**Metabolites in cerebral cortex of sham-operated rats by negative-mode LC-MS**

Cortex came from rats that had sham surgery for the middle cerebral artery occlusion stroke model. They were group-housed and injected with vehicle. The tissue was extracted in cold methanol–water and profiled by untargeted reversed-phase LC-MS in negative ion mode, which favours acids, sugar phosphates and fatty acids.

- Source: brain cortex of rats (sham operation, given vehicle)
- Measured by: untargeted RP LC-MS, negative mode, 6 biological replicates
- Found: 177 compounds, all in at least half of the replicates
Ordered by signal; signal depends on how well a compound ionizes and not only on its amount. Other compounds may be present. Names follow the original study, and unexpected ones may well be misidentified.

Taurine; Glutamic acid; Glutamine; Glucose 6-phosphate; Galactose 1-phosphate; Malic acid; Hypoxanthine; Arachidonic acid; Glucose 1-phosphate; Citric acid.
Deoxycholic acid; 5-Hydroxyindoleacetic acid; Allantoic acid; 2-Oxobutanoic acid; Pyruvic acid; N-Acetylneuraminic acid; Gluconic acid; Ethanolamine; Uric acid; 3-Aminoisobutyric acid.
cis-Aconitic acid; Dihydroxyacetone phosphate; Glycine; Asparagine; Isethionic acid; Isocitric acid; Glutathione; Sebacic acid; Oleic acid; Citramalic acid.
Acrylic acid; Pyroglutamic acid; Enterodiol; Histidine; 2-Oxoglutaric acid; Maleic acid; cAMP; Stearic acid; O-Phosphoserine; N2-Acetylornithine.
Cholic acid; Mucic acid; Quinolinic acid; Pantothenic acid; Citraconic acid; Sucrose; Xanthine; Deoxyguanosine; Gulonolactone; N-Acetylmannosamine.
Glycerol 3-phosphate; Ursodeoxycholic acid; N-Acetylglutamic acid; 2-Furoylglycine; Anthranilic acid; Glucose 1,6-bisphosphate; Glycocholic acid; Prostaglandin J2; Uracil; Suberic acid.
Glyoxylic acid; 5-Hydroxymethylcytidine; Glucosamine; Phosphoenolpyruvic acid; Thymidine; 11-epi-Prostaglandin F2alpha; 3-Methoxyanthranilic acid; 4-Coumaric acid; Isopyridoxal; Melibiose.
Isomaltose; 3-Hydroxypropionic acid; dTDP-glucose; Caproic acid; Docosahexaenoic acid; Lipoamide; FMN; 20-Hydroxyleukotriene B4; Riboflavin; 5-Methoxyindole-3-acetic acid.
Azelaic acid; UDP-glucose; Adenosine; myo-Inositol; Palmitic acid; Deoxyribose 5-phosphate; Theanine; 4-Methyl-2-oxopentanoic acid; 4-Hydroxymandelic acid; Dihydrotestosterone.
Hypotaurine; Epinephrine; Kaempferol; 5-Oxohexanoic acid; Spermidine; Pentadecanoic acid; Cortisol; Oxaloacetic acid; Phosphoethanolamine; 4-Acetamidobutanoic acid.
1,3,7-Trimethyluric acid; ATP; Citrulline; GABA; Diacetyl; 1,3-Diaminopropane; 1,7-Dimethylxanthine; Protoporphyrin IX; Pyridoxal 5'-phosphate; Sarcosine.
Etiocholanolone; Linoleic acid; D-Lysine; Urea; Phenylacetylglutamine; Tryptophan; Urocanic acid; Piperidine; Benzaldehyde; Lysine.
Methylmalonic acid; UDP-xylose; m-Cresol; Benzoic acid; Synephrine; Thromboxane B3; FAD; Succinic acid; Norleucine; Cholesterol.
Nicotinic acid; Hippuric acid; Lactic acid; 7alpha-Hydroxycholest-4-en-3-one; 5-Aminolevulinic acid; cis,cis-Muconic acid; UTP; Ascorbic acid; Indoxyl sulfate; Dihydroorotic acid.
Acetyl phosphate; DOPA; Cysteine; Acetoacetic acid; Valine; 3-(4-Hydroxyphenyl)lactic acid; Pipecolic acid; Phenyl sulfate; 1-Aminopropan-2-ol; Dihydrouracil.
Orotic acid; Phenylacetaldehyde; 3-Hydroxyphenylacetic acid; Glycolic acid; 6-Phosphogluconic acid; Imidazole; Epiandrosterone; 4-Hydroxybenzaldehyde; Allantoin; Isovaleric acid.
4-Methylcatechol; N-Acetylleucine; Tridecanoic acid; Vitamin D3; Acetanilide; Lipoic acid; Porphobilinogen; Propionic acid; Eicosapentaenoic acid; Decanoic acid.
Nonanoic acid; Spermine; Myristic acid; 12-Hydroxylauric acid; Mesaconic acid; Thymine; S-Carboxymethylcysteine.

Taurine, glutamic acid and glutamine, which are highly abundant in brain, lead the list. They are followed by hexose phosphates and the citric acid cycle intermediates malic and citric acid. Some assignments are diet-derived plant compounds or caffeine-related xanthines, such as enterodiol and 1,7-dimethylxanthine, and should be treated as tentative matches.